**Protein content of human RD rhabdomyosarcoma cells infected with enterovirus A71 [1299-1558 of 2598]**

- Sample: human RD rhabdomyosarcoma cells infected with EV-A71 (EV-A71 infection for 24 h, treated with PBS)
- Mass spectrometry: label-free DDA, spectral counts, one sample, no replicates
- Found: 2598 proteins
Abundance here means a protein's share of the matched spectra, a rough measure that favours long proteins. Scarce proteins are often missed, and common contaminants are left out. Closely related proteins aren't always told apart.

- Ubiquitin-like modifier-activating enzyme 6 (UBA6) [A0AVT1]; 0.025%
- Pleiotropic regulator 1 (PLRG1) [O43660]; 0.025%
- Low molecular weight phosphotyrosine protein phosphatase (ACP1) [P24666]; 0.025%
- Clathrin interactor 1 (CLINT1) [Q14677]; 0.025%
- PHD finger protein 6 (PHF6) [Q8IWS0]; 0.025%
- Multiple inositol polyphosphate phosphatase 1 (MINPP1) [Q9UNW1]; 0.025%
- E3 ubiquitin-protein ligase TRIP12 (TRIP12) [Q14669]; 0.025%
- Kinesin-like protein KIF2C (KIF2C) [Q99661]; 0.025%
- Cytoplasmic protein NCK2 (NCK2) [O43639]; 0.025%
- Pyruvate dehydrogenase E1 component subunit beta, mitochondrial (PDHB) [P11177]; 0.025%
- Protein Niban 2 (NIBAN2) [Q96TA1]; 0.025%
- Dynamin-like GTPase OPA1, mitochondrial (OPA1) [O60313]; 0.025%
- Formin-binding protein 1 (FNBP1) [Q96RU3]; 0.025%
- Eukaryotic initiation factor 4A-II (EIF4A2) [Q14240]; 0.025%
- C-terminal-binding protein 2 (CTBP2) [P56545]; 0.025%
- Protein phosphatase 1F (PPM1F) [P49593]; 0.025%
- Translation initiation factor eIF2B subunit beta (EIF2B2) [P49770]; 0.025%
- Partner of Y14 and mago (PYM1) [Q9BRP8]; 0.025%
- Large ribosomal subunit protein uL11m (MRPL11) [Q9Y3B7]; 0.025%
- NADH dehydrogenase [ubiquinone] 1 beta subcomplex subunit 9 (NDUFB9) [Q9Y6M9]; 0.025%
- Membrane-associated progesterone receptor component 1 (PGRMC1) [O00264]; 0.025%
- Lysosomal alpha-glucosidase (GAA) [P10253]; 0.025%
- Vesicular integral-membrane protein VIP36 (LMAN2) [Q12907]; 0.025%
- Phosphoserine phosphatase (PSPH) [P78330]; 0.025%
- Ras-related protein Rab-6A (RAB6A) [P20340]; 0.025%
- Sperm-associated antigen 7 (SPAG7) [O75391]; 0.025%
- Targeting protein for Xklp2 (TPX2) [Q9ULW0]; 0.025%
- Zinc finger CCCH domain-containing protein 11A (ZC3H11A) [O75152]; 0.025%
- Pachytene checkpoint protein 2 homolog (TRIP13) [Q15645]; 0.025%
- Voltage-dependent calcium channel subunit alpha-2/delta-1 (CACNA2D1) [P54289]; 0.025%
- Protein phosphatase methylesterase 1 (PPME1) [Q9Y570]; 0.025%
- Cellular tumor antigen p53 (TP53) [P04637]; 0.025%
- Small ribosomal subunit protein mS29 (DAP3) [P51398]; 0.025%
- Methionine adenosyltransferase 2 subunit beta (MAT2B) [Q9NZL9]; 0.025%
- Cytoplasmic dynein 1 light intermediate chain 2 (DYNC1LI2) [O43237]; 0.025%
- Pre-mRNA-splicing factor CWC22 homolog (CWC22) [Q9HCG8]; 0.025%
- U3 small nucleolar ribonucleoprotein protein MPP10 (MPHOSPH10) [O00566]; 0.025%
- Protein AATF (AATF) [Q9NY61]; 0.025%
- Protein-L-isoaspartate(D-aspartate) O-methyltransferase (PCMT1) [P22061]; 0.025%
- Small COPII coat GTPase SAR1A (SAR1A) [Q9NR31]; 0.025%
- Lymphoid-specific helicase (HELLS) [Q9NRZ9]; 0.025%
- Quinone oxidoreductase (CRYZ) [Q08257]; 0.025%
- Twinfilin-1 (TWF1) [Q12792]; 0.025%
- Eukaryotic translation initiation factor 3 subunit F (EIF3F) [O00303]; 0.025%
- Four and a half LIM domains protein 2 (FHL2) [Q14192]; 0.025%
- Extracellular matrix protein 1 (ECM1) [Q16610]; 0.025%
- Signal recognition particle receptor subunit beta (SRPRB) [Q9Y5M8]; 0.025%
- Serine/threonine-protein kinase OSR1 (OXSR1) [O95747]; 0.025%
- RNA 3'-terminal phosphate cyclase (RTCA) [O00442]; 0.025%
- Rho GTPase-activating protein 1 (ARHGAP1) [Q07960]; 0.025%
- Mitochondrial-processing peptidase subunit alpha (PMPCA) [Q10713]; 0.025%
- Developmentally-regulated GTP-binding protein 2 (DRG2) [P55039]; 0.025%
- LIM and cysteine-rich domains protein 1 (LMCD1) [Q9NZU5]; 0.025%
- Elongation factor Ts, mitochondrial (TSFM) [P43897]; 0.025%
- Transcriptional repressor protein YY1 (YY1) [P25490]; 0.025%
- Lactadherin (MFGE8) [Q08431]; 0.025%
- Methionine--tRNA ligase, cytoplasmic (MARS1) [P56192]; 0.025%
- Small ribosomal subunit protein mS31 (MRPS31) [Q92665]; 0.025%
- Vacuolar protein sorting-associated protein 29 (VPS29) [Q9UBQ0]; 0.025%
- Translation initiation factor eIF2B subunit gamma (EIF2B3) [Q9NR50]; 0.025%
- Calpain-1 catalytic subunit (CAPN1) [P07384]; 0.025%
- THO complex subunit 2 (THOC2) [Q8NI27]; 0.025%
- Succinate--CoA ligase [ADP/GDP-forming] subunit alpha, mitochondrial (SUCLG1) [P53597]; 0.025%
- SH3 domain-containing kinase-binding protein 1 (SH3KBP1) [Q96B97]; 0.025%
- Peroxidasin homolog (PXDN) [Q92626]; 0.025%
- ATP-dependent RNA helicase DDX24 (DDX24) [Q9GZR7]; 0.025%
- Mitochondrial-processing peptidase subunit beta (PMPCB) [O75439]; 0.025%
- Nucleolar complex protein 3 homolog (NOC3L) [Q8WTT2]; 0.025%
- Small ribosomal subunit protein mS35 (MRPS35) [P82673]; 0.025%
- Protein KRI1 homolog (KRI1) [Q8N9T8]; 0.025%
- Large ribosomal subunit protein mL64 (GADD45GIP1) [Q8TAE8]; 0.025%
- Importin-4 (IPO4) [Q8TEX9]; 0.025%
- Methylcrotonoyl-CoA carboxylase beta chain, mitochondrial (MCCC2) [Q9HCC0]; 0.025%
- Aldehyde dehydrogenase family 3 member A2 (ALDH3A2) [P51648]; 0.022%
- Large ribosomal subunit protein uL2m (MRPL2) [Q5T653]; 0.022%
- Neuroplastin (NPTN) [Q9Y639]; 0.022%
- IST1 homolog (IST1) [P53990]; 0.022%
- CCHC-type zinc finger nucleic acid binding protein (CNBP) [P62633]; 0.022%
- Splicing factor 3A subunit 2 (SF3A2) [Q15428]; 0.022%
- BTB/POZ domain-containing protein KCTD12 (KCTD12) [Q96CX2]; 0.022%
- Chitinase domain-containing protein 1 (CHID1) [Q9BWS9]; 0.022%
- Small glutamine-rich tetratricopeptide repeat-containing protein alpha (SGTA) [O43765]; 0.022%
- Small ribosomal subunit protein bS1m (MRPS28) [Q9Y2Q9]; 0.022%
- Coiled-coil domain-containing protein 134 (CCDC134) [Q9H6E4]; 0.022%
- Alpha-endosulfine (ENSA) [O43768]; 0.022%
- Ataxin-10 (ATXN10) [Q9UBB4]; 0.022%
- Small ribosomal subunit protein mS25 (MRPS25) [P82663]; 0.022%
- Contactin-associated protein 1 (CNTNAP1) [P78357]; 0.022%
- NIF3-like protein 1 (NIF3L1) [Q9GZT8]; 0.022%
- Glycogen synthase kinase-3 beta (GSK3B) [P49841]; 0.022%
- Casein kinase I isoform delta (CSNK1D) [P48730]; 0.022%
- NEDD8-conjugating enzyme Ubc12 (UBE2M) [P61081]; 0.022%
- Retrotransposon-derived protein PEG10 (PEG10) [Q86TG7]; 0.022%
- Dolichyl-diphosphooligosaccharide--protein glycosyltransferase subunit STT3B (STT3B) [Q8TCJ2]; 0.022%
- Endoplasmic reticulum-Golgi intermediate compartment protein 1 (ERGIC1) [Q969X5]; 0.022%
- Glycylpeptide N-tetradecanoyltransferase 1 (NMT1) [P30419]; 0.022%
- DNA-directed RNA polymerases I, II, and III subunit RPABC1 (POLR2E) [P19388]; 0.022%
- Junctional adhesion molecule C (JAM3) [Q9BX67]; 0.022%
- Glucosamine 6-phosphate N-acetyltransferase (GNPNAT1) [Q96EK6]; 0.022%
- Small ribosomal subunit protein mS27 (MRPS27) [Q92552]; 0.022%
- Myosin light chain 1/3, skeletal muscle isoform (MYL1) [P05976]; 0.022%
- Clustered mitochondria protein homolog (CLUH) [O75153]; 0.022%
- RAC-alpha serine/threonine-protein kinase (AKT1) [P31749]; 0.022%
- Nucleotide exchange factor SIL1 (SIL1) [Q9H173]; 0.022%
- Nuclear pore complex protein Nup98-Nup96 (NUP98) [P52948]; 0.022%
- Borealin (CDCA8) [Q53HL2]; 0.022%
- Cleavage and polyadenylation specificity factor subunit 4 (CPSF4) [O95639]; 0.022%
- Tetratricopeptide repeat protein 4 (TTC4) [O95801]; 0.022%
- Luc7-like protein 3 (LUC7L3) [O95232]; 0.022%
- Myeloid-derived growth factor (MYDGF) [Q969H8]; 0.022%
- Cell surface glycoprotein MUC18 (MCAM) [P43121]; 0.022%
- Lysine-rich nucleolar protein 1 (KNOP1) [Q1ED39]; 0.022%
- Nucleolar complex protein 2 homolog (NOC2L) [Q9Y3T9]; 0.022%
- Small ribosomal subunit protein uS5m (MRPS5) [P82675]; 0.022%
- 60S ribosome subunit biogenesis protein NIP7 homolog (NIP7) [Q9Y221]; 0.022%
- Reticulocalbin-1 (RCN1) [Q15293]; 0.022%
- Serine/threonine-protein phosphatase 2A activator (PTPA) [Q15257]; 0.022%
- CUGBP Elav-like family member 2 (CELF2) [O95319]; 0.022%
- Farnesyl pyrophosphate synthase (FDPS) [P14324]; 0.022%
- Midkine (MDK) [P21741]; 0.022%
- Serine/threonine-protein kinase 26 (STK26) [Q9P289]; 0.022%
- Glutathione S-transferase LANCL1 (LANCL1) [O43813]; 0.022%
- Cysteine-rich protein 2 (CRIP2) [P52943]; 0.022%
- Ribosome-recycling factor, mitochondrial (MRRF) [Q96E11]; 0.022%
- AP-3 complex subunit mu-1 (AP3M1) [Q9Y2T2]; 0.022%
- EH domain-containing protein 2 (EHD2) [Q9NZN4]; 0.022%
- CCR4-NOT transcription complex subunit 3 (CNOT3) [O75175]; 0.022%
- NADH-ubiquinone oxidoreductase 75 kDa subunit, mitochondrial (NDUFS1) [P28331]; 0.022%
- CCN family member 1 (CCN1) [O00622]; 0.022%
- Cation-dependent mannose-6-phosphate receptor (M6PR) [P20645]; 0.022%
- Glutamate--cysteine ligase regulatory subunit (GCLM) [P48507]; 0.022%
- Sodium/potassium-transporting ATPase subunit beta-3 (ATP1B3) [P54709]; 0.022%
- GTP-binding protein 10 (GTPBP10) [A4D1E9]; 0.022%
- Protein NipSnap homolog 2 (NIPSNAP2) [O75323]; 0.022%
- Serum paraoxonase/arylesterase 2 (PON2) [Q15165]; 0.022%
- Golgi to ER traffic protein 4 homolog (GET4) [Q7L5D6]; 0.022%
- Dehydrogenase/reductase SDR family member 6 (BDH2) [Q9BUT1]; 0.022%
- Transmembrane emp24 domain-containing protein 9 (TMED9) [Q9BVK6]; 0.022%
- Endoplasmic reticulum membrane protein complex subunit 7 (EMC7) [Q9NPA0]; 0.022%
- 5'-AMP-activated protein kinase catalytic subunit alpha-1 (PRKAA1) [Q13131]; 0.022%
- Aspartate--tRNA ligase, mitochondrial (DARS2) [Q6PI48]; 0.022%
- HEAT repeat-containing protein 1 (HEATR1) [Q9H583]; 0.022%
- MOB-like protein phocein (MOB4) [Q9Y3A3]; 0.022%
- Rap1 GTPase-GDP dissociation stimulator 1 (RAP1GDS1) [P52306]; 0.022%
- Tripeptidyl-peptidase 2 (TPP2) [P29144]; 0.022%
- Transmembrane 9 superfamily member 3 (TM9SF3) [Q9HD45]; 0.022%
- AP-1 complex subunit gamma-1 (AP1G1) [O43747]; 0.022%
- Pre-mRNA 3'-end-processing factor FIP1 (FIP1L1) [Q6UN15]; 0.022%
- High mobility group protein HMG-I/HMG-Y (HMGA1) [P17096]; 0.022%
- Small ribosomal subunit protein eS28 (RPS28) [P62857]; 0.022%
- UDP-N-acetylhexosamine pyrophosphorylase (UAP1) [Q16222]; 0.022%
- Sister chromatid cohesion protein PDS5 homolog A (PDS5A) [Q29RF7]; 0.022%
- Ubiquitin-like FUBI-ribosomal protein eS30 fusion protein (FAU) [P62861]; 0.022%
- Tubulin alpha-4A chain (TUBA4A) [P68366]; 0.022%
- Profilin-2 (PFN2) [P35080]; 0.022%
- Translocation protein SEC62 (SEC62) [Q99442]; 0.022%
- Protein FAM3C (FAM3C) [Q92520]; 0.022%
- ADP-ribosylation factor 6 (ARF6) [P62330]; 0.022%
- Tubulin beta-2B chain (TUBB2B) [Q9BVA1]; 0.022%
- DNA ligase 3 (LIG3) [P49916]; 0.022%
- V-type proton ATPase subunit D (ATP6V1D) [Q9Y5K8]; 0.022%
- Fibronectin (FN1) [P02751]; 0.022%
- Cleavage stimulation factor subunit 1 (CSTF1) [Q05048]; 0.022%
- Heterogeneous nuclear ribonucleoprotein U-like protein 2 (HNRNPUL2) [Q1KMD3]; 0.022%
- Neuroblast differentiation-associated protein AHNAK (AHNAK) [Q09666]; 0.022%
- Ribosomal protein uL30-like (RPL7L1) [Q6DKI1]; 0.022%
- Integrin alpha-6 (ITGA6) [P23229]; 0.022%
- Small ribosomal subunit protein eS21 (RPS21) [P63220]; 0.022%
- Ribosomal RNA-processing protein 7 homolog A (RRP7A) [Q9Y3A4]; 0.022%
- Peptidyl-prolyl cis-trans isomerase NIMA-interacting 4 (PIN4) [Q9Y237]; 0.022%
- Dynactin subunit 4 (DCTN4) [Q9UJW0]; 0.022%
- ADP-ribosylation factor 4 (ARF4) [P18085]; 0.022%
- CCN family member 2 (CCN2) [P29279]; 0.022%
- Cell surface hyaluronidase CEMIP2 (CEMIP2) [Q9UHN6]; 0.022%
- Stomatin-like protein 2, mitochondrial (STOML2) [Q9UJZ1]; 0.022%
- Histone deacetylase 1 (HDAC1) [Q13547]; 0.022%
- Large ribosomal subunit protein mL44 (MRPL44) [Q9H9J2]; 0.022%
- Calcium-binding protein 39 (CAB39) [Q9Y376]; 0.022%
- Nucleoside diphosphate kinase A (NME1) [P15531]; 0.022%
- Nucleolar and spindle-associated protein 1 (NUSAP1) [Q9BXS6]; 0.022%
- Protein IWS1 homolog (IWS1) [Q96ST2]; 0.022%
- ADP/ATP translocase 3 (SLC25A6) [P12236]; 0.022%
- N(G),N(G)-dimethylarginine dimethylaminohydrolase 1 (DDAH1) [O94760]; 0.022%
- Actin-related protein 2/3 complex subunit 3 (ARPC3) [O15145]; 0.022%
- Cytochrome b5 type B (CYB5B) [O43169]; 0.022%
- Quinone oxidoreductase PIG3 (TP53I3) [Q53FA7]; 0.022%
- Methyl-CpG-binding domain protein 3 (MBD3) [O95983]; 0.022%
- Beta-arrestin-1 (ARRB1) [P49407]; 0.022%
- Nuclear cap-binding protein subunit 1 (NCBP1) [Q09161]; 0.022%
- Protein NipSnap homolog 3A (NIPSNAP3A) [Q9UFN0]; 0.022%
- Heat shock 70 kDa protein 4L (HSPA4L) [O95757]; 0.022%
- NADH dehydrogenase [ubiquinone] 1 alpha subcomplex subunit 12 (NDUFA12) [Q9UI09]; 0.022%
- High mobility group protein HMGI-C (HMGA2) [P52926]; 0.022%
- Pre-mRNA-splicing factor 38B (PRPF38B) [Q5VTL8]; 0.022%
- Hsp70-binding protein 1 (HSPBP1) [Q9NZL4]; 0.022%
- EF-hand domain-containing protein D1 (EFHD1) [Q9BUP0]; 0.022%
- Replication factor C subunit 5 (RFC5) [P40937]; 0.022%
- 26S proteasome non-ATPase regulatory subunit 8 (PSMD8) [P48556]; 0.022%
- ATPase GET3 (GET3) [O43681]; 0.022%
- Large ribosomal subunit protein bL9m (MRPL9) [Q9BYD2]; 0.022%
- Caspase-7 (CASP7) [P55210]; 0.022%
- Ubiquitin domain-containing protein UBFD1 (UBFD1) [O14562]; 0.022%
- Neutral amino acid transporter B(0) (SLC1A5) [Q15758]; 0.022%
- Coatomer subunit epsilon (COPE) [O14579]; 0.022%
- Nck-associated protein 1 (NCKAP1) [Q9Y2A7]; 0.022%
- Nucleoredoxin (NXN) [Q6DKJ4]; 0.022%
- Large ribosomal subunit protein uL3m (MRPL3) [P09001]; 0.022%
- Signal recognition particle 9 kDa protein (SRP9) [P49458]; 0.022%
- Tubulin beta-6 chain (TUBB6) [Q9BUF5]; 0.022%
- DnaJ homolog subfamily B member 12 (DNAJB12) [Q9NXW2]; 0.022%
- Prostaglandin E synthase 2 (PTGES2) [Q9H7Z7]; 0.022%
- Copine-1 (CPNE1) [Q99829]; 0.022%
- Glycine amidinotransferase, mitochondrial (GATM) [P50440]; 0.022%
- WD repeat-containing protein 5 (WDR5) [P61964]; 0.022%
- Pumilio homolog 3 (PUM3) [Q15397]; 0.022%
- MICOS complex subunit MIC25 (CHCHD6) [Q9BRQ6]; 0.022%
- Cullin-1 (CUL1) [Q13616]; 0.022%
- Actin-related protein 2/3 complex subunit 1A (ARPC1A) [Q92747]; 0.022%
- Arf-GAP with SH3 domain, ANK repeat and PH domain-containing protein 1 (ASAP1) [Q9ULH1]; 0.022%
- RNA exonuclease 4 (REXO4) [Q9GZR2]; 0.022%
- Uroporphyrinogen decarboxylase (UROD) [P06132]; 0.022%
- Isocitrate dehydrogenase [NAD] subunit alpha, mitochondrial (IDH3A) [P50213]; 0.022%
- Macrophage-capping protein (CAPG) [P40121]; 0.022%
- RNA polymerase II-associated factor 1 homolog (PAF1) [Q8N7H5]; 0.022%
- Protein 4.1 (EPB41) [P11171]; 0.022%
- Signal recognition particle 14 kDa protein (SRP14) [P37108]; 0.022%
- Stomatin (STOM) [P27105]; 0.022%
- Dihydropteridine reductase (QDPR) [P09417]; 0.022%
- NAD-dependent malic enzyme, mitochondrial (ME2) [P23368]; 0.022%
- Periphilin-1 (PPHLN1) [Q8NEY8]; 0.022%
- Interferon-induced protein with tetratricopeptide repeats 2 (IFIT2) [P09913]; 0.022%
- Regulation of nuclear pre-mRNA domain-containing protein 1A (RPRD1A) [Q96P16]; 0.022%
- Spliceosome-associated protein CWC27 homolog (CWC27) [Q6UX04]; 0.022%
- Protein canopy homolog 3 (CNPY3) [Q9BT09]; 0.022%
- Reticulon-4 (RTN4) [Q9NQC3]; 0.022%
- Histone H2A.Z (H2AZ1) [P0C0S5]; 0.022%
- Replication factor C subunit 3 (RFC3) [P40938]; 0.022%
- Ribosome biogenesis protein BMS1 homolog (BMS1) [Q14692]; 0.022%
- Putative lipid scramblase CLPTM1 (CLPTM1) [O96005]; 0.022%
- PEST proteolytic signal-containing nuclear protein (PCNP) [Q8WW12]; 0.022%
- NADH dehydrogenase [ubiquinone] 1 beta subcomplex subunit 10 (NDUFB10) [O96000]; 0.022%
- Thioredoxin domain-containing protein 9 (TXNDC9) [O14530]; 0.022%
- Dimethyladenosine transferase (DIMT1) [Q9UNQ2]; 0.022%
- Large ribosomal subunit protein uL14m (MRPL14) [Q6P1L8]; 0.019%
- NADH dehydrogenase [ubiquinone] 1 alpha subcomplex subunit 7 (NDUFA7) [O95182]; 0.019%
- Actin-related protein 2/3 complex subunit 5-like protein (ARPC5L) [Q9BPX5]; 0.019%
- Succinate dehydrogenase [ubiquinone] flavoprotein subunit, mitochondrial (SDHA) [P31040]; 0.019%
- Mitochondrial import inner membrane translocase subunit TIM50 (TIMM50) [Q3ZCQ8]; 0.019%
- N-acylneuraminate cytidylyltransferase (CMAS) [Q8NFW8]; 0.019%
- Gamma-soluble NSF attachment protein (NAPG) [Q99747]; 0.019%
- Tumor necrosis factor receptor superfamily member 16 (NGFR) [P08138]; 0.019%
- Signal recognition particle 19 kDa protein (SRP19) [P09132]; 0.019%
- Protein phosphatase 3 catalytic subunit alpha (PPP3CA) [Q08209]; 0.019%
- Striatin (STRN) [O43815]; 0.019%
- Ras-related protein Rab-8A (RAB8A) [P61006]; 0.019%
- Protein diaphanous homolog 1 (DIAPH1) [O60610]; 0.019%
- Coactosin-like protein (COTL1) [Q14019]; 0.019%
- Integral membrane protein 2C (ITM2C) [Q9NQX7]; 0.019%
- Zinc finger matrin-type protein 2 (ZMAT2) [Q96NC0]; 0.019%
- Calpain small subunit 1 (CAPNS1) [P04632]; 0.019%